**VIT_11s0037g00070 (NADP-dependent glyceraldehyde-3-phosphate dehydrogenase) in Vitis vinifera**

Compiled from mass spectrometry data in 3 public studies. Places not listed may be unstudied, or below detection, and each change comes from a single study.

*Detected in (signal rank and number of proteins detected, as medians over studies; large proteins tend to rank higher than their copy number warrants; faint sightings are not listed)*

• young leaf: no. 98 of 2400 (1 study)
• leaf (Vitis vinifera with Grapevine red blotch virus): no. 130 of 3000 (1 study)
• young leaf (Vitis vinifera with Grapevine red blotch virus): no. 120 of 2400 (1 study)
• leaf: no. 130 of 2900 (1 study)
• berry skin: no. 360 of 940 (1 study)
• leaf petiole (Vitis vinifera with Grapevine red blotch virus): no. 750 of 4000 (1 study)
• berry skin (Vitis vinifera with Vitis berlandieri with Vitis riparia): no. 450 of 1000 (1 study)
• leaf petiole: no. 990 of 3900 (1 study)
• berry mesocarp: no. 840 of 1400 (1 study)

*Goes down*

• berry mesocarp of Niagara Rosada grapevine | veraison vs pre-veraison | 1.9-fold (n=3)
• berry mesocarp of Niagara Rosada grapevine | post-veraison vs pre-veraison | 2.4-fold (n=3)